## Arabidopsis thaliana GSTU27 (Glutathione S-transferase U27)

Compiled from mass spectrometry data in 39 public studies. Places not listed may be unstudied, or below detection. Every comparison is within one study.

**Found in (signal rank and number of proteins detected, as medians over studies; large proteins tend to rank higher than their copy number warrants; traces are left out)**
- leaf epidermis: rank 650 of 3700 (1 study)
- leaf epidermis (Arabidopsis thaliana with Fusarium graminearum): rank 850 of 3600 (1 study)
- root: rank 1100 of 5700 (6 studies, 690 to 3200)
- seedling: rank 1700 of 4500 (14 studies, middle half 1400 to 2300)
- shoot: rank 1700 of 4400 (5 studies, 1400 to 2000)
- leaf: rank 1600 of 3100 (8 studies, middle half 1300 to 1700)
- whole plant: rank 2100 of 4600 (5 studies, 1700 to 2300)
- rosette: rank 2200 of 4600 (2 studies, 1900 to 2500)
- seed: rank 5200 of 7800 (1 study)

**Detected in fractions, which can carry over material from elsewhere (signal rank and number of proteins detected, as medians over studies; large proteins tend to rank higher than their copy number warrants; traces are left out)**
- hypocotyl, cytosol: rank 770 of 2900 (1 study)

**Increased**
- leaves of 28-day-old Arabidopsis thaliana plants | pNHP1 line vs wild type | 2.4× (n=3)
- leaves of 28-day-old Arabidopsis thaliana plants | pNHP2 line vs wild type | 2.5× (n=3)
- seeds of Arabidopsis thaliana accession Col-0 | imbibed (48 h) vs after-ripened seeds, monosomal fraction | 3.4× (n=3)
- whole seedlings of Arabidopsis thaliana Col-0 grown 3 days in the dark | 48 h white light vs 0 h (etiolated) | 1.6× (n=3)
- whole seedlings of Arabidopsis thaliana Col-0 grown 3 days in the dark | 72 h white light vs 0 h (etiolated) | 1.8× (n=3)
- whole seedlings of Arabidopsis thaliana Col-0 grown 3 days in the dark | 96 h white light vs 0 h (etiolated) | 2.7× (n=3)
- 3-day-old Arabidopsis thaliana seedlings | bpg2-2 mutant vs wild type | 1.9× (n=3)
- 3-day-old Arabidopsis thaliana seedlings | heterozygous uS10c deletion vs wild type | 2.8× (n=3)
- 3-day-old Arabidopsis thaliana seedlings | bpg2 mutant with heterozygous uS10c deletion vs wild type | 2.5× (n=3)
- seedlings of Arabidopsis thaliana Col-0 | 150 mM NaCl for 2 days vs untreated, in Col-0 | 1.6× (n=3)
- Arabidopsis thaliana Col-0 plants | nitrogen starvation vs control with nitrogen | 1.6× (n=4)
- Arabidopsis thaliana plants | nitrogen starvation vs control with nitrogen, in atg5 knockout | 1.9× (n=4)
- Arabidopsis thaliana plants | carbon starvation vs control with carbon, in atg7 knockout | 1.6× (n=4)